## THNSL1 – Threonine synthase-like 1, Macaca fascicularis

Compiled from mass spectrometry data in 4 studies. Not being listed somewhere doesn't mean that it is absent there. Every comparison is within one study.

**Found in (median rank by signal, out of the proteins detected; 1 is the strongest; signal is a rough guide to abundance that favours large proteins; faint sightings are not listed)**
• sperm | rank 200 of 1500 (1 study)
• liver | rank 990 of 4300 (1 study)
• cerebral cortex | rank 2600 of 5300 (1 study)
• spinal cord | rank 2500 of 5200 (1 study)

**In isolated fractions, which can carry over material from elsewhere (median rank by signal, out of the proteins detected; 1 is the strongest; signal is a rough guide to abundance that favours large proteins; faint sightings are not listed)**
• cerebral cortex, synaptosomes | rank 1800 of 7900 (1 study)